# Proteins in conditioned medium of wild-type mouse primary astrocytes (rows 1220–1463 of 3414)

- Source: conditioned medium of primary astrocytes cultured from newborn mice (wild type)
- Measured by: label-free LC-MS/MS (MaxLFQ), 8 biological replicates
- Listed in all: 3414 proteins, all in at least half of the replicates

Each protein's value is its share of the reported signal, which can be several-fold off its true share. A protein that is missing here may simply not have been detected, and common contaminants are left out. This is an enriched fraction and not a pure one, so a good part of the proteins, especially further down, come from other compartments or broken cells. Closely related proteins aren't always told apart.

| Symbol | Description | Abundance (ppm) | Detected in | Usual location |
| --- | --- | --- | --- | --- |
| Btf3 | Transcription factor BTF3 | 59 | 8/8 | cytoplasm and nucleus |
| Adrm1 | Proteasomal ubiquitin receptor ADRM1 | 59 | 8/8 | cytoplasm and nucleus |
| Nudcd2 | NudC domain-containing protein 2 | 59 | 8/8 | chromosome and centromere |
| B4galt1 | Beta-1,4-galactosyltransferase 1 | 59 | 8/8 | Golgi and cell membrane |
| Ppm1f | Protein phosphatase 1F | 59 | 8/8 |  |
| Thrap3 | Thyroid hormone receptor-associated protein 3 | 59 | 8/8 | nucleus and nucleoplasm |
| Q8C3W1 | Uncharacterized protein C1orf198 homolog | 58 | 8/8 | cytoplasm |
| Nudt3 | Diphosphoinositol polyphosphate phosphohydrolase 1 | 58 | 8/8 | cytoplasm and nucleus |
| Sema6d | Semaphorin-6D | 58 | 8/8 | cell membrane |
| Cops6 | COP9 signalosome complex subunit 6 | 58 | 8/8 | cytoplasm and nucleus |
| Cul1 | Cullin-1 | 58 | 8/8 |  |
| Inhba | Inhibin beta A chain | 57 | 8/8 | secreted |
| Copg2 | Coatomer subunit gamma-2 | 57 | 8/8 | cytoplasm and cytosol |
| Dctn3 | Dynactin subunit 3 | 57 | 8/8 | cytoplasm and cytoskeleton |
| Appl1 | DCC-interacting protein 13-alpha | 57 | 8/8 | early endosome membrane and nucleus |
| Apex1 | DNA repair nuclease/redox regulator APEX1 | 57 | 8/8 | nucleus and nucleolus |
| Lypla1 | Acyl-protein thioesterase 1 | 57 | 8/8 | cytoplasm and cell membrane |
| Nenf | Neudesin | 57 | 8/8 | secreted and extracellular space |
| Sephs1 | Selenide, water dikinase 1 | 57 | 8/8 | cell membrane and nucleus |
| Cdh13 | Cadherin-13 | 57 | 8/8 | cell membrane and cytoplasm |
| Hspb6 | Heat shock protein beta-6 | 57 | 8/8 | cytoplasm and nucleus |
| Dld | Dihydrolipoyl dehydrogenase, mitochondrial | 57 | 8/8 | mitochondrion and nucleus |
| Pf4 | Platelet factor 4 | 57 | 8/8 | secreted |
| Tuba4a | Tubulin alpha-4A chain | 57 | 8/8 | cytoplasm and cytoskeleton |
| Chl1 | Neural cell adhesion molecule L1-like protein | 57 | 8/8 | cell membrane and secreted |
| Eif3k | Eukaryotic translation initiation factor 3 subunit K | 56 | 8/8 | nucleus and cytoplasm |
| Cstf2 | Cleavage stimulation factor subunit 2 | 56 | 8/8 | nucleus |
| Prps2 | Ribose-phosphate pyrophosphokinase 2 | 56 | 8/8 |  |
| Chordc1 | Cysteine and histidine-rich domain-containing protein 1 | 56 | 8/8 |  |
| Lypla2 | Acyl-protein thioesterase 2 | 56 | 8/8 | cytoplasm |
| Wdr5 | WD repeat-containing protein 5 | 56 | 8/8 | nucleus |
| Csrp2 | Cysteine and glycine-rich protein 2 | 56 | 8/8 | nucleus |
| Gng12 | Guanine nucleotide-binding protein G(I)/G(S)/G(O) subunit gamma-12 | 56 | 8/8 | cell membrane |
| Prpsap1 | Phosphoribosyl pyrophosphate synthase-associated protein 1 | 56 | 8/8 |  |
| Gfpt1 | Glutamine--fructose-6-phosphate aminotransferase [isomerizing] 1 | 56 | 8/8 |  |
| Tom1l2 | TOM1-like protein 2 | 56 | 8/8 |  |
| Fam3c | Protein FAM3C | 56 | 8/8 | secreted and cytoplasmic vesicle |
| Actr1b | Beta-centractin | 55 | 8/8 | cytoplasm and cytoskeleton |
| Otog | Otogelin | 55 | 7/8 | apical cell membrane and secreted |
| Etfb | Electron transfer flavoprotein subunit beta | 55 | 8/8 | mitochondrion |
| Camk1 | Calcium/calmodulin-dependent protein kinase type 1 | 55 | 8/8 | cytoplasm and nucleus |
| Septin5 | Septin-5 | 55 | 8/8 | cytoplasm and cytoskeleton |
| Hcfc1 | Host cell factor 1 | 55 | 8/8 | nucleus and cytoplasm |
| Nsf | Vesicle-fusing ATPase | 55 | 8/8 | cytoplasm |
| Osbp | Oxysterol-binding protein 1 | 55 | 8/8 | cytoplasm and cytosol |
| Coro1a | Coronin-1A | 55 | 8/8 | cytoplasm and cytoskeleton |
| Scfd1 | Sec1 family domain-containing protein 1 | 55 | 8/8 | cytoplasm and endoplasmic reticulum |
| Sub1 | Activated RNA polymerase II transcriptional coactivator p15 | 55 | 8/8 | nucleus |
| Get3 | ATPase GET3 | 55 | 8/8 | cytoplasm and endoplasmic reticulum |
| Pdgfrl | Platelet-derived growth factor receptor-like protein | 55 | 8/8 | secreted |
| Eef1a2 | Elongation factor 1-alpha 2 | 55 | 8/8 | endoplasmic reticulum |
| Mt3 | Metallothionein-3 | 54 | 8/8 |  |
| Eftud2 | 116 kDa U5 small nuclear ribonucleoprotein component | 54 | 8/8 | nucleus |
| Rbbp4 | Histone-binding protein RBBP4 | 54 | 8/8 | nucleus and chromosome |
| Sacs | Sacsin | 54 | 7/8 | cytoplasm |
| Dnaja1 | DnaJ homolog subfamily A member 1 | 54 | 8/8 | membrane and cytoplasm |
| Mcl1 | Induced myeloid leukemia cell differentiation protein Mcl-1 homolog | 54 | 8/8 | membrane and cytoplasm |
| Arhgdib | Rho GDP-dissociation inhibitor 2 | 54 | 8/8 | cytoplasm and cytosol |
| Ufc1 | Ubiquitin-fold modifier-conjugating enzyme 1 | 54 | 8/8 |  |
| Metap2 | Methionine aminopeptidase 2 | 54 | 8/8 | cytoplasm |
| Mrc1 | Macrophage mannose receptor 1 | 53 | 8/8 | endosome membrane and cell membrane |
| Oga | Protein O-GlcNAcase | 53 | 8/8 | cytoplasm and nucleus |
| Casq1 | Calsequestrin-1 | 53 | 8/8 | endoplasmic reticulum and sarcoplasmic reticulum |
| Aldh1a2 | Retinal dehydrogenase 2 | 53 | 8/8 | cytoplasm |
| Aamdc | Mth938 domain-containing protein | 53 | 8/8 | cytoplasm |
| Dnajb4 | DnaJ homolog subfamily B member 4 | 53 | 8/8 | cytoplasm and cell membrane |
| Gmppb | Mannose-1-phosphate guanylyltransferase catalytic subunit beta | 53 | 8/8 | cytoplasm |
| Cul3 | Cullin-3 | 53 | 8/8 | nucleus and Golgi |
| Hmgn5 | High mobility group nucleosome-binding domain-containing protein 5 | 53 | 8/8 | nucleus |
| Nptn | Neuroplastin | 52 | 8/8 | cell membrane and postsynaptic density |
| Erc1 | ELKS/Rab6-interacting/CAST family member 1 | 52 | 8/8 | cytoplasm and cytoskeleton |
| Ssb | Lupus La protein homolog | 52 | 8/8 | nucleus |
| Atp1b1 | Sodium/potassium-transporting ATPase subunit beta-1 | 52 | 8/8 | cell membrane and apical cell membrane |
| Ptprf | Receptor-type tyrosine-protein phosphatase F | 52 | 8/8 | membrane |
| Eif5b | Eukaryotic translation initiation factor 5B | 52 | 8/8 | cytoplasm |
| Ctbs | Di-N-acetylchitobiase | 52 | 8/8 | lysosome |
| Sema4b | Semaphorin-4B | 52 | 8/8 | membrane |
| Npl | N-acetylneuraminate lyase | 52 | 8/8 | cytoplasm |
| Spon1 | Spondin-1 | 52 | 8/8 | secreted and extracellular space |
| Strn3 | Striatin-3 | 52 | 8/8 | cytoplasm and membrane |
| Mri1 | Methylthioribose-1-phosphate isomerase | 52 | 8/8 | cytoplasm and nucleus |
| Banf1 | Barrier-to-autointegration factor | 52 | 8/8 | nucleus and chromosome |
| Etfa | Electron transfer flavoprotein subunit alpha, mitochondrial | 52 | 8/8 | mitochondrion |
| Psmd8 | 26S proteasome non-ATPase regulatory subunit 8 | 52 | 8/8 |  |
| Swap70 | Switch-associated protein 70 | 52 | 8/8 | cytoplasm and cell membrane |
| Angptl2 | Angiopoietin-related protein 2 | 52 | 8/8 | secreted |
| Cobll1 | Cordon-bleu protein-like 1 | 52 | 8/8 |  |
| Chmp5 | Charged multivesicular body protein 5 | 51 | 8/8 | cytoplasm and cytosol |
| Ppm1b | Protein phosphatase 1B | 51 | 8/8 | cytoplasm and cytosol |
| Snrpa1 | U2 small nuclear ribonucleoprotein A' | 51 | 8/8 | nucleus |
| Eif4a3 | Eukaryotic initiation factor 4A-III | 51 | 8/8 | nucleus and cytoplasm |
| Tkfc | Triokinase/FMN cyclase | 51 | 8/8 |  |
| Ppm1g | Protein phosphatase 1G | 51 | 8/8 | nucleus and membrane |
| Acadl | Long-chain specific acyl-CoA dehydrogenase, mitochondrial | 51 | 8/8 | mitochondrion |
| Gatd3 | Glutamine amidotransferase-like class 1 domain-containing protein 3, mitochondrial | 51 | 8/8 | mitochondrion |
| Lima1 | LIM domain and actin-binding protein 1 | 51 | 8/8 | cytoplasm and cell junction |
| Nploc4 | Nuclear protein localization protein 4 homolog | 51 | 8/8 | cytoplasm and cytosol |
| Pde12 | 2',5'-phosphodiesterase 12 | 51 | 8/8 | mitochondrion |
| Pgm5 | Phosphoglucomutase-like protein 5 | 51 | 8/8 | cell junction and adherens junction |
| Rpl27a | Large ribosomal subunit protein uL15 | 51 | 8/8 | cytoplasm |
| Fam107b | Protein FAM107B | 51 | 8/8 |  |
| Pter | N-acetyltaurine hydrolase | 50 | 8/8 | cytoplasm and cytosol |
| Sec23b | Protein transport protein Sec23B | 50 | 8/8 | cytoplasmic vesicle and copii-coated vesicle membrane |
| Sbds | Ribosome maturation protein SBDS | 50 | 8/8 | cytoplasm and nucleus |
| Nxn | Nucleoredoxin | 50 | 8/8 | cytoplasm and cytosol |
| Hnrnpdl | Heterogeneous nuclear ribonucleoprotein D-like | 50 | 8/8 | nucleus and cytoplasm |
| Hnrnpc | Heterogeneous nuclear ribonucleoproteins C1/C2 | 50 | 8/8 | nucleus |
| Ptprs | Receptor-type tyrosine-protein phosphatase S | 49 | 8/8 | cell membrane and cell projection |
| Ppp2r5e | Serine/threonine-protein phosphatase 2A 56 kDa regulatory subunit epsilon isoform | 49 | 8/8 | cytoplasm |
| Hpcal1 | Hippocalcin-like protein 1 | 49 | 8/8 | membrane |
| Cdk1 | Cyclin-dependent kinase 1 | 49 | 8/8 | nucleus and cytoplasm |
| Akt2 | RAC-beta serine/threonine-protein kinase | 49 | 8/8 | cytoplasm and nucleus |
| Matr3 | Matrin-3 | 49 | 8/8 | nucleus |
| Denr | Density-regulated protein | 49 | 8/8 | cytoplasm |
| Ext1 | Exostosin-1 | 49 | 8/8 | Golgi and endoplasmic reticulum |
| Pdcl3 | Phosducin-like protein 3 | 49 | 8/8 | cytoplasm and perinuclear region |
| Huwe1 | E3 ubiquitin-protein ligase HUWE1 | 49 | 8/8 | cytoplasm and nucleus |
| Vasp | Vasodilator-stimulated phosphoprotein | 49 | 8/8 | cytoplasm and cytoskeleton |
| Edil3 | EGF-like repeat and discoidin I-like domain-containing protein 3 | 49 | 8/8 | secreted |
| Prpf19 | Pre-mRNA-processing factor 19 | 49 | 8/8 | nucleus and nucleoplasm |
| Vbp1 | Prefoldin subunit 3 | 49 | 8/8 | cytoplasm and nucleus |
| Anp32e | Acidic leucine-rich nuclear phosphoprotein 32 family member E | 49 | 8/8 | cytoplasm and nucleus |
| Hmgb2 | High mobility group protein B2 | 49 | 8/8 | nucleus and chromosome |
| Cyb5r3 | NADH-cytochrome b5 reductase 3 | 48 | 8/8 | endoplasmic reticulum and mitochondrion |
| Ptgfrn | Prostaglandin F2 receptor negative regulator | 48 | 8/8 | endoplasmic reticulum and Golgi |
| Bub3 | Mitotic checkpoint protein BUB3 | 48 | 8/8 | nucleus and chromosome |
| Bzw2 | eIF5-mimic protein 1 | 48 | 8/8 | cytoplasm |
| Ston1 | Stonin-1 | 48 | 8/8 | cytoplasm and membrane |
| Ctnna2 | Catenin alpha-2 | 48 | 8/8 | cell membrane and cytoplasm |
| Srrt | Serrate RNA effector molecule homolog | 48 | 8/8 | nucleus and nucleoplasm |
| Cthrc1 | Collagen triple helix repeat-containing protein 1 | 48 | 8/8 | secreted and extracellular space |
| Anp32b | Acidic leucine-rich nuclear phosphoprotein 32 family member B | 48 | 8/8 | nucleus |
| Lars1 | Leucine--tRNA ligase, cytoplasmic | 48 | 8/8 | cytoplasm |
| Usp47 | Ubiquitin carboxyl-terminal hydrolase 47 | 48 | 8/8 | cytoplasm |
| Ppm1a | Protein phosphatase 1A | 48 | 8/8 | nucleus and cytoplasm |
| Shisa5 | Protein shisa-5 | 48 | 8/8 | endoplasmic reticulum and nucleus |
| Magohb/Magoh | Protein mago nashi homolog 2 | 48 | 8/8 | nucleus |
| Rpl24 | Large ribosomal subunit protein eL24 | 48 | 8/8 | cytoplasm |
| Sirpa | Tyrosine-protein phosphatase non-receptor type substrate 1 | 48 | 8/8 | membrane |
| Tax1bp3 | Tax1-binding protein 3 | 47 | 8/8 | cytoplasm and nucleus |
| Gmds | GDP-mannose 4,6 dehydratase | 47 | 8/8 |  |
| Mxra8 | Matrix remodeling-associated protein 8 | 47 | 8/8 | cell membrane and cell junction |
| Grcc10 | Protein C10 | 47 | 8/8 | cytoplasm |
| Afdn | Afadin | 47 | 8/8 | cell junction and adherens junction |
| Casp3 | Caspase-3 | 47 | 8/8 | cytoplasm |
| Mcam | Cell surface glycoprotein MUC18 | 47 | 8/8 | membrane |
| Rpl31 | Large ribosomal subunit protein eL31 | 47 | 8/8 | cytoplasm |
| Dhfr | Dihydrofolate reductase | 47 | 8/8 | mitochondrion and cytoplasm |
| Smpdl3a | Cyclic GMP-AMP phosphodiesterase SMPDL3A | 47 | 8/8 | secreted |
| Ift22 | Intraflagellar transport protein 22 homolog | 47 | 8/8 | cell projection and cilium |
| Gbp2 | Guanylate-binding protein 2 | 47 | 8/8 | cytoplasmic vesicle membrane and Golgi |
| Pgp | Glycerol-3-phosphate phosphatase | 46 | 8/8 |  |
| Angpt4 | Angiopoietin-4 | 46 | 8/8 | secreted |
| Nans | N-acetylneuraminate-9-phosphate synthase | 46 | 8/8 | cytoplasm |
| Sar1a | Small COPII coat GTPase SAR1A | 46 | 8/8 | endoplasmic reticulum and Golgi |
| Hsbp1 | Heat shock factor-binding protein 1 | 46 | 8/8 | nucleus |
| Bicd2 | Protein bicaudal D homolog 2 | 46 | 8/8 | Golgi and cytoplasm |
| Kpna2 | Importin subunit alpha-1 | 46 | 8/8 | cytoplasm and nucleus |
| Mcm2 | DNA replication licensing factor MCM2 | 46 | 8/8 | nucleus and chromosome |
| Ankfy1 | Rabankyrin-5 | 45 | 8/8 | cytoplasm and endosome membrane |
| Grhpr | Glyoxylate reductase/hydroxypyruvate reductase | 45 | 8/8 |  |
| Atxn2l | Ataxin-2-like protein | 45 | 8/8 | membrane and cytoplasm |
| Lsm3 | U6 snRNA-associated Sm-like protein LSm3 | 45 | 8/8 | nucleus |
| Dglucy | D-glutamate cyclase, mitochondrial | 45 | 8/8 | mitochondrion |
| Rcn3 | Reticulocalbin-3 | 45 | 8/8 | endoplasmic reticulum |
| Rpl28 | Large ribosomal subunit protein eL28 | 45 | 8/8 | cytoplasm |
| Akr7a2 | Aflatoxin B1 aldehyde reductase member 2 | 45 | 8/8 | mitochondrion and Golgi |
| Hip1 | Huntingtin-interacting protein 1 | 45 | 8/8 | cytoplasm and nucleus |
| Pdcd10 | Programmed cell death protein 10 | 45 | 8/8 | cytoplasm and Golgi |
| Brox | BRO1 domain-containing protein BROX | 45 | 8/8 | nucleus |
| Naprt | Nicotinate phosphoribosyltransferase | 45 | 8/8 | cytoplasm and cytosol |
| Eif1ax/Eif1a | Eukaryotic translation initiation factor 1A, X-chromosomal | 45 | 8/8 | cytoplasm |
| Prps1 | Ribose-phosphate pyrophosphokinase 1 | 45 | 8/8 |  |
| Ndrg3 | Protein NDRG3 | 45 | 8/8 |  |
| Dctn4 | Dynactin subunit 4 | 45 | 8/8 | cytoplasm and cytoskeleton |
| Sh3glb2 | Endophilin-B2 | 44 | 8/8 | cytoplasm |
| Arf5 | ADP-ribosylation factor 5 | 44 | 8/8 | Golgi and cytoplasm |
| Rpl30 | Large ribosomal subunit protein eL30 | 44 | 8/8 | cytoplasm |
| Rai14 | Ankycorbin | 44 | 8/8 | cytoplasm and cytoskeleton |
| Naga | Alpha-N-acetylgalactosaminidase | 44 | 8/8 | lysosome |
| Twf2 | Twinfilin-2 | 44 | 8/8 | cytoplasm and cytoskeleton |
| Gpd1 | Glycerol-3-phosphate dehydrogenase [NAD(+)], cytoplasmic | 44 | 8/8 | cytoplasm |
| Vapa | Vesicle-associated membrane protein-associated protein A | 44 | 8/8 | endoplasmic reticulum and cell membrane |
| Jup | Junction plakoglobin | 44 | 8/8 | cell junction and adherens junction |
| RTRAF | RNA transcription, translation and transport factor protein | 44 | 8/8 | nucleus and cytoplasm |
| Gyg1 | Glycogenin-1 | 44 | 8/8 | cytoplasm and nucleus |
| Manba | Beta-mannosidase | 44 | 8/8 | lysosome |
| Trem2 | Triggering receptor expressed on myeloid cells 2 | 44 | 8/8 | cell membrane and secreted |
| Dnah12 | Dynein axonemal heavy chain 12 | 43 | 8/8 | cytoplasm and cytoskeleton |
| Gnao1 | Guanine nucleotide-binding protein G(o) subunit alpha | 43 | 8/8 | cell membrane and membrane |
| Selenof | Selenoprotein F | 43 | 8/8 | endoplasmic reticulum |
| Ctnnd1 | Catenin delta-1 | 43 | 8/8 | cell junction and adherens junction |
| Lman1 | Protein ERGIC-53 | 43 | 8/8 | endoplasmic reticulum and Golgi |
| Cavin3 | Caveolae-associated protein 3 | 43 | 8/8 | cytoplasm and cytosol |
| Uba5 | Ubiquitin-like modifier-activating enzyme 5 | 43 | 8/8 | cytoplasm and nucleus |
| Boc | Brother of CDO | 43 | 8/8 | membrane |
| Cul2 | Cullin-2 | 43 | 8/8 | nucleus |
| Uchl5 | Ubiquitin carboxyl-terminal hydrolase isozyme L5 | 43 | 8/8 | cytoplasm and nucleus |
| Zng1 | Zinc-regulated GTPase metalloprotein activator 1 | 43 | 8/8 | nucleus |
| Hdgfl2 | Hepatoma-derived growth factor-related protein 2 | 43 | 8/8 | cytoplasm and nucleus |
| Map1s | Microtubule-associated protein 1S | 43 | 8/8 | nucleus and cytoplasm |
| Echs1 | Enoyl-CoA hydratase, mitochondrial | 43 | 8/8 | mitochondrion |
| Ube3a | Ubiquitin-protein ligase E3A | 43 | 8/8 | cytoplasm and nucleus |
| Ehd4 | EH domain-containing protein 4 | 43 | 8/8 | early endosome membrane and recycling endosome membrane |
| Snrpd3 | Small nuclear ribonucleoprotein Sm D3 | 43 | 8/8 | cytoplasm and cytosol |
| Uba3 | NEDD8-activating enzyme E1 catalytic subunit | 43 | 8/8 |  |
| Srr | Serine racemase | 42 | 8/8 |  |
| Pmm2 | Phosphomannomutase 2 | 42 | 8/8 | cytoplasm |
| Acin1 | Apoptotic chromatin condensation inducer in the nucleus | 42 | 8/8 | nucleus and nucleoplasm |
| Rbx1 | E3 ubiquitin-protein ligase RBX1 | 42 | 8/8 | cytoplasm and nucleus |
| Slc25a5 | ADP/ATP translocase 2 | 42 | 8/8 | mitochondrion and membrane |
| Adam9 | Disintegrin and metalloproteinase domain-containing protein 9 | 42 | 8/8 | cell membrane |
| Srsf3 | Serine/arginine-rich splicing factor 3 | 42 | 8/8 | nucleus and cytoplasm |
| Nt5c | 5'(3')-deoxyribonucleotidase, cytosolic type | 42 | 8/8 | cytoplasm |
| Tcea1 | Transcription elongation factor A protein 1 | 42 | 8/8 | nucleus |
| Pdgfa | Platelet-derived growth factor subunit A | 42 | 8/8 | secreted |
| Gnaq | Guanine nucleotide-binding protein G(q) subunit alpha | 42 | 8/8 | cell membrane and Golgi |
| Nit2 | Omega-amidase NIT2 | 42 | 8/8 | cytoplasm |
| Bcam | Basal cell adhesion molecule | 42 | 8/8 | cell membrane |
| Gipc1 | PDZ domain-containing protein GIPC1 | 42 | 8/8 | cytoplasm and membrane |
| Rrm2 | Ribonucleoside-diphosphate reductase subunit M2 | 41 | 8/8 | cytoplasm and nucleus |
| Crabp1 | Cellular retinoic acid-binding protein 1 | 41 | 8/8 | cytoplasm |
| Eif4g2 | Eukaryotic translation initiation factor 4 gamma 2 | 41 | 8/8 |  |
| Nup93 | Nuclear pore complex protein Nup93 | 41 | 8/8 | nucleus and nuclear pore complex |
| Akt1 | RAC-alpha serine/threonine-protein kinase | 41 | 8/8 | cytoplasm and nucleus |
| Lcn2 | Neutrophil gelatinase-associated lipocalin | 41 | 8/8 | secreted and cytoplasmic granule lumen |
| Ptprk | Receptor-type tyrosine-protein phosphatase kappa | 41 | 8/8 | membrane |
| Pfkl | ATP-dependent 6-phosphofructokinase, liver type | 41 | 8/8 | cytoplasm |
| Umps | Uridine 5'-monophosphate synthase | 41 | 8/8 |  |
| Pdcd4 | Programmed cell death protein 4 | 41 | 8/8 | nucleus and cytoplasm |
| Nudt5 | ADP-sugar pyrophosphatase | 41 | 8/8 | nucleus |
| Ccn1 | CCN family member 1 | 41 | 8/8 | secreted |
| Fxr1 | RNA-binding protein FXR1 | 41 | 8/8 | cytoplasm and cytoplasmic ribonucleoprotein granule |
| H1-3 | Histone H1.3 | 41 | 8/8 | nucleus and chromosome |
| Mat2b | Methionine adenosyltransferase 2 subunit beta | 41 | 8/8 |  |
| Map4k4 | Mitogen-activated protein kinase kinase kinase kinase 4 | 40 | 8/8 | cytoplasm |
| Agfg1 | Arf-GAP domain and FG repeat-containing protein 1 | 40 | 8/8 | nucleus and cytoplasmic vesicle |
| Pdgfd | Platelet-derived growth factor D | 40 | 8/8 | secreted |
| Lrp2 | Low-density lipoprotein receptor-related protein 2 | 40 | 8/8 | apical cell membrane and endosome lumen |
| Lmnb2 | Lamin-B2 | 40 | 7/8 | nucleus |
| Psme3 | Proteasome activator complex subunit 3 | 40 | 8/8 | nucleus and cytoplasm |
| Smpd1 | Sphingomyelin phosphodiesterase | 40 | 8/8 | lysosome and lipid droplet |
| Ppp1r12c | Protein phosphatase 1 regulatory subunit 12C | 40 | 8/8 | cytoplasm and cytoskeleton |
| Mcm7 | DNA replication licensing factor MCM7 | 40 | 8/8 | nucleus and chromosome |